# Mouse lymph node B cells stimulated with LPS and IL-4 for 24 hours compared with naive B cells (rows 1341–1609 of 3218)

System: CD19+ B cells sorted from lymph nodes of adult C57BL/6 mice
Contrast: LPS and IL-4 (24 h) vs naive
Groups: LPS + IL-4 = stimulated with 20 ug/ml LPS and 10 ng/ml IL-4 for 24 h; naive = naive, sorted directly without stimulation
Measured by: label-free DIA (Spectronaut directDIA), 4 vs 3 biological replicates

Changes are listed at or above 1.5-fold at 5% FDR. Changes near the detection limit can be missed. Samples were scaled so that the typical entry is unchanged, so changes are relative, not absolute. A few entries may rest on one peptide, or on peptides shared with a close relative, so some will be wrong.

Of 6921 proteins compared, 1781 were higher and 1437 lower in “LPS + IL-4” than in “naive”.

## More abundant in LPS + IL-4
Ddx21 Nucleolar RNA helicase 2  2.7-fold, 4/4 agree, q=3e-07
Pabpc1 Polyadenylate-binding protein 1  2.7-fold, 4/4 agree, q=2e-06
Utp4 U3 small nucleolar RNA-associated protein 4 homolog  2.7-fold, 4/4 agree, q=3e-06
Trmt13 tRNA:m(4)X modification enzyme TRM13 homolog  2.7-fold, 4/4 agree, q=0.007
Acaca Acetyl-CoA carboxylase 1  2.7-fold, 4/4 agree, q=1e-06
Rwdd4 RWD domain-containing protein 4  2.7-fold, 4/4 agree, q=2e-05
Gpr183 G-protein coupled receptor 183  2.7-fold, 4/4 agree, q=0.0002
Prim2 DNA primase large subunit  2.7-fold, 4/4 agree, q=6e-05
Ascc2 Activating signal cointegrator 1 complex subunit 2  2.7-fold, 4/4 agree, q=7e-05
Retreg1 Reticulophagy regulator 1  2.7-fold, 4/4 agree, q=3e-05
Mrps24 Small ribosomal subunit protein uS3m  2.7-fold, 4/4 agree, q=0.0001
Fundc2 FUN14 domain-containing protein 2  2.7-fold, 4/4 agree, q=0.0002
C1qbp Complement component 1 Q subcomponent-binding protein, mitochondrial  2.7-fold, 4/4 agree, q=4e-06
Stub1 E3 ubiquitin-protein ligase CHIP  2.7-fold, 4/4 agree, q=4e-06
Wdfy2 WD repeat and FYVE domain-containing protein 2  2.7-fold, 4/4 agree, q=4e-06
Ampd2 AMP deaminase 2  2.7-fold, 4/4 agree, q=0.002
Proser1 Proline and serine-rich protein 1  2.7-fold, 4/4 agree, q=0.04
Churc1 Protein Churchill  2.7-fold, 4/4 agree, q=0.0001
Setd6 N-lysine methyltransferase SETD6  2.7-fold, 4/4 agree, q=5e-05
Spty2d1 Protein SPT2 homolog  2.7-fold, 4/4 agree, q=3e-06
Ccdc167 Coiled-coil domain-containing protein 167  2.7-fold, 4/4 agree, q=3e-05
Dph6 Diphthine--ammonia ligase  2.7-fold, 4/4 agree, q=5e-05
Srpra Signal recognition particle receptor subunit alpha  2.7-fold, 4/4 agree, q=5e-07
Tmem263 Transmembrane protein 263  2.7-fold, 4/4 agree, q=0.02
Ammecr1 Nuclear protein AMMECR1  2.7-fold, 4/4 agree, q=0.009
B3galt6 Beta-1,3-galactosyltransferase 6  2.7-fold, 4/4 agree, q=5e-05
Dnajc3 DnaJ homolog subfamily C member 3  2.7-fold, 4/4 agree, q=8e-07
Creld2 Protein disulfide isomerase Creld2  2.7-fold, 4/4 agree, q=2e-05
Clptm1 Putative lipid scramblase CLPTM1  2.7-fold, 4/4 agree, q=4e-06
Mphosph10 U3 small nucleolar ribonucleoprotein protein MPP10  2.7-fold, 4/4 agree, q=8e-06
Txndc15 Thioredoxin domain-containing protein 15  2.7-fold, 4/4 agree, q=0.0004
Pex6 Peroxisomal ATPase PEX6  2.7-fold, 4/4 agree, q=0.002
Tmem214 Transmembrane protein 214  2.7-fold, 4/4 agree, q=4e-06
Vwa3a von Willebrand factor A domain-containing protein 3A  2.6-fold, 4/4 agree, q=0.003
Chchd4 Mitochondrial intermembrane space import and assembly protein 40  2.6-fold, 4/4 agree, q=0.0003
N4bp2l2 NEDD4-binding protein 2-like 2  2.6-fold, 4/4 agree, q=0.01
Rpl11 Large ribosomal subunit protein uL5  2.6-fold, 4/4 agree, q=1e-06
Etnk1 Ethanolamine kinase 1  2.6-fold, 4/4 agree, q=7e-07
Acox1 Peroxisomal acyl-coenzyme A oxidase 1  2.6-fold, 4/4 agree, q=0.0006
Rnf135 E3 ubiquitin-protein ligase RNF135  2.6-fold, 4/4 agree, q=0.003
Ogfr Opioid growth factor receptor  2.6-fold, 4/4 agree, q=2e-06
Rnf181 E3 ubiquitin-protein ligase RNF181  2.6-fold, 4/4 agree, q=7e-05
Ahsa2 Activator of 90 kDa heat shock protein ATPase homolog 2  2.6-fold, 4/4 agree, q=4e-05
Trmt44 Probable tRNA (uracil-O(2)-)-methyltransferase  2.6-fold, 4/4 agree, q=0.005
Vps37c Vacuolar protein sorting-associated protein 37C  2.6-fold, 4/4 agree, q=0.009
Cnot4 CCR4-NOT transcription complex subunit 4  2.6-fold, 4/4 agree, q=0.002
Gphn Gephyrin  2.6-fold, 4/4 agree, q=2e-06
Slc37a2 Glucose-6-phosphate exchanger SLC37A2  2.6-fold, 4/4 agree, q=0.001
Polr1c DNA-directed RNA polymerases I and III subunit RPAC1  2.6-fold, 4/4 agree, q=0.0001
Naa50 N-alpha-acetyltransferase 50  2.6-fold, 4/4 agree, q=2e-06
Ddx10 Probable ATP-dependent RNA helicase DDX10  2.6-fold, 4/4 agree, q=1e-05
Rps8 Small ribosomal subunit protein eS8  2.6-fold, 4/4 agree, q=6e-07
Mrpl43 Large ribosomal subunit protein mL43  2.6-fold, 4/4 agree, q=0.003
Wdr3 WD repeat-containing protein 3  2.6-fold, 4/4 agree, q=4e-07
Canx Calnexin  2.6-fold, 4/4 agree, q=3e-06
Bop1 Ribosome biogenesis protein BOP1  2.6-fold, 4/4 agree, q=5e-07
Utp14a U3 small nucleolar RNA-associated protein 14 homolog A  2.6-fold, 4/4 agree, q=7e-07
Cfap298 Cilia- and flagella-associated protein 298  2.6-fold, 4/4 agree, q=0.0002
Tstd3 Thiosulfate sulfurtransferase/rhodanese-like domain-containing protein 3  2.6-fold, 4/4 agree, q=0.01
Rpl32 Large ribosomal subunit protein eL32  2.6-fold, 4/4 agree, q=7e-05
Rps3 Small ribosomal subunit protein uS3  2.6-fold, 4/4 agree, q=1e-06
Mrpl48 Large ribosomal subunit protein mL48  2.6-fold, 4/4 agree, q=0.0004
Kct2 Keratinocyte-associated transmembrane protein 2  2.6-fold, 4/4 agree, q=0.008
Rsl24d1 Probable ribosome biogenesis protein RLP24  2.6-fold, 4/4 agree, q=1e-05
Ncln BOS complex subunit NCLN  2.6-fold, 4/4 agree, q=2e-06
Rrs1 Ribosome biogenesis regulatory protein homolog  2.6-fold, 4/4 agree, q=2e-05
Slc7a6os Probable RNA polymerase II nuclear localization protein SLC7A6OS  2.6-fold, 4/4 agree, q=9e-06
Cbx4 E3 SUMO-protein ligase CBX4  2.6-fold, 4/4 agree, q=0.0009
Mrpl57 Large ribosomal subunit protein mL63  2.6-fold, 4/4 agree, q=0.0001
Rps25 Small ribosomal subunit protein eS25  2.6-fold, 4/4 agree, q=3e-06
Pex16 Peroxisomal membrane protein PEX16  2.6-fold, 4/4 agree, q=1e-05
Il17ra Interleukin-17 receptor A  2.5-fold, 3/3 agree, q=0.009
Ndufaf1 Complex I intermediate-associated protein 30, mitochondrial  2.5-fold, 4/4 agree, q=0.0002
Slc35b1 Solute carrier family 35 member B1  2.5-fold, 4/4 agree, q=0.0006
Wdr43 WD repeat-containing protein 43  2.5-fold, 4/4 agree, q=7e-07
Rsl1d1 Ribosomal L1 domain-containing protein 1  2.5-fold, 4/4 agree, q=9e-07
Stx11 Syntaxin-11  2.5-fold, 4/4 agree, q=0.003
Cmss1 Protein CMSS1  2.5-fold, 4/4 agree, q=7e-05
Tprn Taperin  2.5-fold, 4/4 agree, q=7e-05
Shmt1 Serine hydroxymethyltransferase, cytosolic  2.5-fold, 4/4 agree, q=3e-05
Mindy3 Ubiquitin carboxyl-terminal hydrolase MINDY-3  2.5-fold, 4/4 agree, q=0.0002
Os9 Protein OS-9  2.5-fold, 4/4 agree, q=0.001
Zng1 Zinc-regulated GTPase metalloprotein activator 1  2.5-fold, 4/4 agree, q=7e-05
Ralbp1 RalA-binding protein 1  2.5-fold, 4/4 agree, q=0.008
Aggf1 Angiogenic factor with G patch and FHA domains 1  2.5-fold, 4/4 agree, q=0.0008
Znf106 Zinc finger protein 106  2.5-fold, 4/4 agree, q=0.0003
Smarcad1 SWI/SNF-related matrix-associated actin-dependent regulator of chromatin subfamily A containing DEAD/H box 1  2.5-fold, 4/4 agree, q=9e-06
Gpcpd1 Glycerophosphocholine phosphodiesterase GPCPD1  2.5-fold, 4/4 agree, q=3e-05
Abt1 Activator of basal transcription 1  2.5-fold, 4/4 agree, q=1e-05
Lrp10 Low-density lipoprotein receptor-related protein 10  2.5-fold, 4/4 agree, q=0.008
Atad1 Outer mitochondrial transmembrane helix translocase  2.5-fold, 4/4 agree, q=2e-06
Nmt2 Glycylpeptide N-tetradecanoyltransferase 2  2.5-fold, 4/4 agree, q=6e-05
Rpl10a Large ribosomal subunit protein uL1  2.5-fold, 4/4 agree, q=2e-06
Rab35 Ras-related protein Rab-35  2.5-fold, 4/4 agree, q=2e-05
Traf4 TNF receptor-associated factor 4  2.5-fold, 4/4 agree, q=0.0006
Usp28 Ubiquitin carboxyl-terminal hydrolase 28  2.5-fold, 4/4 agree, q=0.0007
Rpl23a Large ribosomal subunit protein uL23  2.5-fold, 4/4 agree, q=4e-06
Rps15a Small ribosomal subunit protein uS8  2.5-fold, 4/4 agree, q=1e-06
Utp15 U3 small nucleolar RNA-associated protein 15 homolog  2.5-fold, 4/4 agree, q=1e-06
Mapre2 Microtubule-associated protein RP/EB family member 2  2.5-fold, 4/4 agree, q=4e-06
Rpsa Small ribosomal subunit protein uS2  2.5-fold, 4/4 agree, q=8e-06
Ecd Protein ecdysoneless homolog  2.5-fold, 4/4 agree, q=9e-05
Rpl34 Large ribosomal subunit protein eL34  2.5-fold, 4/4 agree, q=3e-05
Wdr12 Ribosome biogenesis protein WDR12  2.5-fold, 4/4 agree, q=6e-06
Mat2a S-adenosylmethionine synthase isoform type-2  2.5-fold, 4/4 agree, q=3e-06
Prim1 DNA primase small subunit  2.5-fold, 4/4 agree, q=0.0001
Rps18 Small ribosomal subunit protein uS13  2.5-fold, 4/4 agree, q=3e-07
Ddx18 ATP-dependent RNA helicase DDX18  2.5-fold, 4/4 agree, q=2e-06
Jund Transcription factor JunD  2.5-fold, 4/4 agree, q=6e-06
Bysl Bystin  2.5-fold, 4/4 agree, q=2e-06
Nadk NAD kinase  2.5-fold, 4/4 agree, q=3e-05
Lars1 Leucine--tRNA ligase, cytoplasmic  2.5-fold, 4/4 agree, q=5e-07
Ip6k1 Inositol hexakisphosphate kinase 1  2.5-fold, 4/4 agree, q=0.005
Ddx56 Probable ATP-dependent RNA helicase DDX56  2.5-fold, 4/4 agree, q=1e-06
Serpinb9 Leukocyte elastase inhibitor  2.4-fold, 4/4 agree, q=0.0001
Gigyf2 GRB10-interacting GYF protein 2  2.4-fold, 4/4 agree, q=2e-06
Lipt1 Lipoyl amidotransferase LIPT1, mitochondrial  2.4-fold, 4/4 agree, q=0.0008
Umps Uridine 5'-monophosphate synthase  2.4-fold, 4/4 agree, q=9e-06
Rpl17 Large ribosomal subunit protein uL22  2.4-fold, 4/4 agree, q=9e-07
Uqcc5 Ubiquinol-cytochrome c reductase complex assembly factor 5  2.4-fold, 4/4 agree, q=0.0004
Ice1 Little elongation complex subunit 1  2.4-fold, 4/4 agree, q=0.0002
Pwp2 Periodic tryptophan protein 2 homolog  2.4-fold, 4/4 agree, q=2e-06
Peds1 Plasmanylethanolamine desaturase 1  2.4-fold, 4/4 agree, q=0.003
Yaf2 YY1-associated factor 2  2.4-fold, 4/4 agree, q=0.02
Rrp7a Ribosomal RNA-processing protein 7 homolog A  2.4-fold, 4/4 agree, q=1e-06
Xaf1 XIAP-associated factor 1  2.4-fold, 4/4 agree, q=5e-06
Nat10 RNA cytidine acetyltransferase  2.4-fold, 4/4 agree, q=1e-06
Gbp7 Guanylate-binding protein 7  2.4-fold, 4/4 agree, q=4e-05
Hsp90b1 Endoplasmin  2.4-fold, 4/4 agree, q=7e-07
Arfrp1 ADP-ribosylation factor-related protein 1  2.4-fold, 4/4 agree, q=0.006
Cacybp Calcyclin-binding protein  2.4-fold, 4/4 agree, q=5e-07
Ddx20 Probable ATP-dependent RNA helicase DDX20  2.4-fold, 4/4 agree, q=2e-05
Cd82 CD82 antigen  2.4-fold, 4/4 agree, q=1e-05
Rpl18a Large ribosomal subunit protein eL20  2.4-fold, 4/4 agree, q=4e-06
Lap3 Cytosol aminopeptidase  2.4-fold, 4/4 agree, q=2e-06

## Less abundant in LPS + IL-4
Setx Probable helicase senataxin  2.1-fold, 4/4 agree, q=0.003
Arhgap45 Rho GTPase-activating protein 45  2.1-fold, 4/4 agree, q=4e-06
Cryl1 Lambda-crystallin homolog  2.1-fold, 4/4 agree, q=6e-06
Rab19 Ras-related protein Rab-19  2.1-fold, 4/4 agree, q=0.0004
Ccdc61 Centrosomal protein CCDC61  2.1-fold, 3/3 agree, q=0.03
Samhd1 Deoxynucleoside triphosphate triphosphohydrolase SAMHD1  2.1-fold, 4/4 agree, q=5e-06
Rab39a Ras-related protein Rab-39A  2.1-fold, 4/4 agree, q=0.02
Tprkb EKC/KEOPS complex subunit Tprkb  2.1-fold, 4/4 agree, q=0.0002
Acss1 Acetyl-coenzyme A synthetase 2-like, mitochondrial  2.1-fold, 4/4 agree, q=1e-05
Abhd17b Alpha/beta hydrolase domain-containing protein 17B  2.1-fold, 4/4 agree, q=7e-05
Arid4a AT-rich interactive domain-containing protein 4A  2.1-fold, 4/4 agree, q=6e-05
Svil Supervillin  2.1-fold, 4/4 agree, q=0.0009
Ppm1d Protein phosphatase 1D  2.1-fold, 4/4 agree, q=0.0002
Ss18 Protein SSXT  2.1-fold, 4/4 agree, q=0.004
Glrx Glutaredoxin-1  2.1-fold, 4/4 agree, q=3e-05
Poc5 Centrosomal protein POC5  2.1-fold, 4/4 agree, q=0.0002
Sptan1 Spectrin alpha chain, non-erythrocytic 1  2.1-fold, 4/4 agree, q=2e-06
Commd3 COMM domain-containing protein 3  2.1-fold, 4/4 agree, q=0.02
Lsp1 Lymphocyte-specific protein 1  2.1-fold, 4/4 agree, q=3e-05
Cfl2 Cofilin-2  2.1-fold, 2/2 agree, q=0.006
Nqo2 Ribosyldihydronicotinamide dehydrogenase [quinone]  2.1-fold, 4/4 agree, q=0.01
Nrif1 Neurotrophin receptor-interacting factor 1  2.1-fold, 3/3 agree, q=0.008
Btg1 Protein BTG1  2.1-fold, 4/4 agree, q=0.01
Msl3 MSL complex subunit 3  2.1-fold, 2/2 agree, q=0.04
Cisd3 CDGSH iron-sulfur domain-containing protein 3, mitochondrial  2.1-fold, 4/4 agree, q=0.003
Hide1 Protein HIDE1  2.1-fold, 4/4 agree, q=0.0002
Dennd6a Protein DENND6A  2.1-fold, 4/4 agree, q=0.0001
Esyt2 Extended synaptotagmin-2  2.1-fold, 4/4 agree, q=8e-06
Synj1 Synaptojanin-1  2.1-fold, 4/4 agree, q=0.0005
Rprd1b Regulation of nuclear pre-mRNA domain-containing protein 1B  2.1-fold, 4/4 agree, q=3e-05
Itga4 Integrin alpha-4  2.1-fold, 4/4 agree, q=6e-06
Idnk Probable gluconokinase  2.1-fold, 4/4 agree, q=0.002
Csnk1g3 Casein kinase I isoform gamma-3  2.1-fold, 4/4 agree, q=0.02
Gimap8 GTPase IMAP family member 8  2.1-fold, 4/4 agree, q=2e-06
Tbc1d9b TBC1 domain family member 9B  2.1-fold, 4/4 agree, q=0.0001
Glrx5 Glutaredoxin-related protein 5, mitochondrial  2.1-fold, 4/4 agree, q=0.0005
Itpr2 Inositol 1,4,5-trisphosphate-gated calcium channel ITPR2  2.1-fold, 4/4 agree, q=3e-05
Myo18a Unconventional myosin-XVIIIa  2.1-fold, 4/4 agree, q=1e-06
Akap8l A-kinase anchor protein 8-like  2.1-fold, 4/4 agree, q=2e-05
Asrgl1 Isoaspartyl peptidase/L-asparaginase  2.1-fold, 4/4 agree, q=3e-05
Mecp2 Methyl-CpG-binding protein 2  2.1-fold, 4/4 agree, q=3e-05
Kidins220 E9Q9Kinase D-interacting substrate 220  2.1-fold, 4/4 agree, q=0.001
Cd2 T-cell surface antigen CD2  2.1-fold, 4/4 agree, q=3e-05
Stk17b Serine/threonine-protein kinase 17B  2.1-fold, 4/4 agree, q=3e-05
Sema4d Semaphorin-4D  2.1-fold, 4/4 agree, q=0.0003
H2bc26 Histone H2B type 3-B  2.1-fold, 4/4 agree, q=0.02
Cep350 Centrosome-associated protein 350  2.1-fold, 4/4 agree, q=0.02
Plpp6 Polyisoprenoid diphosphate/phosphate phosphohydrolase PLPP6  2.1-fold, 4/4 agree, q=0.002
Apoa1 Apolipoprotein A-I  2.1-fold, 4/4 agree, q=0.008
Bnip3l BCL2/adenovirus E1B 19 kDa protein-interacting protein 3-like  2.1-fold, 3/3 agree, q=0.01
Usf1 Upstream stimulatory factor 1  2.1-fold, 4/4 agree, q=7e-05
Dcps m7GpppX diphosphatase  2.1-fold, 4/4 agree, q=9e-06
Nrf1 Nuclear respiratory factor 1  2.1-fold, 4/4 agree, q=6e-06
Slk STE20-like serine/threonine-protein kinase  2.1-fold, 4/4 agree, q=2e-05
Gmeb1 Glucocorticoid modulatory element-binding protein 1  2.1-fold, 4/4 agree, q=8e-06
Adap1 E9ArfGAP with dual PH domains 1  2.1-fold, 4/4 agree, q=0.0005
Znf706 Zinc finger protein 706  2.1-fold, 4/4 agree, q=0.0002
Parp3 Protein mono-ADP-ribosyltransferase PARP3  2.1-fold, 4/4 agree, q=3e-05
Q80X32 UPF0461 protein C5orf24 homolog  2.1-fold, 4/4 agree, q=0.0005
Cpne1 Copine-1  2.1-fold, 4/4 agree, q=6e-06
Tfam Transcription factor A, mitochondrial  2-fold, 4/4 agree, q=5e-06
H4c1 Histone H4  2-fold, 4/4 agree, q=0.0002
Sccpdh Saccharopine dehydrogenase-like oxidoreductase  2-fold, 4/4 agree, q=0.02
Ezh1 Histone-lysine N-methyltransferase EZH1  2-fold, 4/4 agree, q=0.0003
Taf13 Transcription initiation factor TFIID subunit 13  2-fold, 3/3 agree, q=0.01
Man2b1 Lysosomal alpha-mannosidase  2-fold, 4/4 agree, q=0.004
Galk2 N-acetylgalactosamine kinase  2-fold, 4/4 agree, q=2e-06
Xpc DNA repair protein complementing XP-C cells homolog  2-fold, 4/4 agree, q=0.009
Elk4 ETS domain-containing protein Elk-4  2-fold, 4/4 agree, q=0.02
Cntrob Centrobin  2-fold, 4/4 agree, q=0.0006
Prkar1a cAMP-dependent protein kinase type I-alpha regulatory subunit  2-fold, 4/4 agree, q=4e-06
H1-4 Histone H1.4  2-fold, 4/4 agree, q=0.0002
RtcA RNA 3'-terminal phosphate cyclase  2-fold, 4/4 agree, q=3e-05
Lsm5 U6 snRNA-associated Sm-like protein LSm5  2-fold, 4/4 agree, q=0.008
Rpp14 Ribonuclease P protein subunit p14  2-fold, 4/4 agree, q=0.003
Kdm2a Lysine-specific demethylase 2A  2-fold, 4/4 agree, q=3e-05
Pde2a cGMP-dependent 3',5'-cyclic phosphodiesterase  2-fold, 4/4 agree, q=0.0001
Crip1 Cysteine-rich protein 1  2-fold, 4/4 agree, q=0.0001
Map2k6 Dual specificity mitogen-activated protein kinase kinase 6  2-fold, 4/4 agree, q=0.0002
Dgkz Diacylglycerol kinase zeta  2-fold, 4/4 agree, q=2e-05
Fhod1 FH1/FH2 domain-containing protein 1  2-fold, 4/4 agree, q=5e-05
Sptbn1 Spectrin beta chain, non-erythrocytic 1  2-fold, 4/4 agree, q=2e-06
Mnt Max-binding protein MNT  2-fold, 4/4 agree, q=0.004
Acad10 Acyl-CoA dehydrogenase family member 10  2-fold, 4/4 agree, q=8e-05
Lrrk2 Leucine-rich repeat serine/threonine-protein kinase 2  2-fold, 4/4 agree, q=0.0008
Snx30 Sorting nexin-30  2-fold, 4/4 agree, q=2e-05
Eml2 Echinoderm microtubule-associated protein-like 2  2-fold, 4/4 agree, q=1e-05
Mapk3 Mitogen-activated protein kinase 3  2-fold, 4/4 agree, q=0.0002
Cdyl2 Chromodomain Y-like protein 2  2-fold, 4/4 agree, q=0.0002
Pgm2 Phosphopentomutase  2-fold, 4/4 agree, q=1e-05
Rbbp9 Serine hydrolase RBBP9  2-fold, 4/4 agree, q=5e-05
Ptdss1 Phosphatidylserine synthase 1  2-fold, 4/4 agree, q=0.0003
Igfbp2 Insulin-like growth factor-binding protein 2  2-fold, 4/4 agree, q=0.01
Myh14 Myosin-14  2-fold, 4/4 agree, q=2e-06
Ghdc GH3 domain-containing protein  2-fold, 4/4 agree, q=0.002
Usp6nl USP6 N-terminal-like protein  2-fold, 4/4 agree, q=0.02
Pdk1 [Pyruvate dehydrogenase (acetyl-transferring)] kinase isozyme 1, mitochondrial  2-fold, 4/4 agree, q=0.001
Cep78 Centrosomal protein of 78 kDa  2-fold, 4/4 agree, q=0.01
Ivd Isovaleryl-CoA dehydrogenase, mitochondrial  2-fold, 4/4 agree, q=0.0009
Cdkn2aip CDKN2A-interacting protein  2-fold, 4/4 agree, q=3e-05
Zcchc8 Zinc finger CCHC domain-containing protein 8  2-fold, 4/4 agree, q=1e-05
Commd6 COMM domain-containing protein 6  2-fold, 4/4 agree, q=0.03
Ap5b1 AP-5 complex subunit beta-1  2-fold, 4/4 agree, q=0.0006
Gpx4 Phospholipid hydroperoxide glutathione peroxidase GPX4  2-fold, 4/4 agree, q=9e-06
Q9D937 Uncharacterized protein C11orf98 homolog  2-fold, 4/4 agree, q=0.0002
Gse1 Genetic suppressor element 1  2-fold, 4/4 agree, q=0.04
Stk11ip Serine/threonine-protein kinase 11-interacting protein  2-fold, 4/4 agree, q=0.0003
H2bc7 Histone H2B type 1-F/J/L  2-fold, 4/4 agree, q=0.003
Tmpo Lamina-associated polypeptide 2, isoforms beta/delta/epsilon/gamma  2-fold, 4/4 agree, q=1e-05
Cdan1 Codanin-1  2-fold, 4/4 agree, q=0.007
Pyhin1 Pyrin and HIN domain-containing protein 1  2-fold, 4/4 agree, q=4e-05
Tmem134 Transmembrane protein 134  2-fold, 4/4 agree, q=0.006
Fn3krp Ketosamine-3-kinase  2-fold, 4/4 agree, q=9e-05
Abhd12 Lysophosphatidylserine lipase ABHD12  2-fold, 4/4 agree, q=0.0002
Vars2 Valine--tRNA ligase, mitochondrial  2-fold, 4/4 agree, q=0.0002
Ankrd54 Ankyrin repeat domain-containing protein 54  2-fold, 4/4 agree, q=0.001
Map4k2 Mitogen-activated protein kinase kinase kinase kinase 2  2-fold, 4/4 agree, q=1e-05
Mdh1 Malate dehydrogenase, cytoplasmic  2-fold, 4/4 agree, q=1e-05
Pml Protein PML  2-fold, 4/4 agree, q=8e-06
Odf2 Outer dense fiber protein 2  2-fold, 4/4 agree, q=0.002
Prkag2 5'-AMP-activated protein kinase subunit gamma-2  2-fold, 4/4 agree, q=0.005
Sun2 SUN domain-containing protein 2  2-fold, 4/4 agree, q=3e-05
Cyria CYFIP-related Rac1 interactor A  2-fold, 4/4 agree, q=5e-05
Vezf1 Q5Vascular endothelial zinc finger 1  2-fold, 4/4 agree, q=0.003
Acp6 Lysophosphatidic acid phosphatase type 6  2-fold, 4/4 agree, q=7e-05
Vcl Vinculin  2-fold, 4/4 agree, q=2e-05
C2cd3 C2 domain-containing protein 3  2-fold, 2/2 agree, q=0.04
Scly Selenocysteine lyase  2-fold, 4/4 agree, q=0.0002
Tcirg1 Q91V-type proton ATPase subunit a  2-fold, 4/4 agree, q=3e-05
Creb1 Cyclic AMP-responsive element-binding protein 1  2-fold, 4/4 agree, q=2e-05
Cnn2 Calponin-2  2-fold, 4/4 agree, q=1e-05
Atp5if1 ATPase inhibitor, mitochondrial  2-fold, 4/4 agree, q=0.03
Cnpy4 Protein canopy homolog 4  2-fold, 4/4 agree, q=0.005
Acss2 Acetyl-coenzyme A synthetase, cytoplasmic  2-fold, 4/4 agree, q=0.0002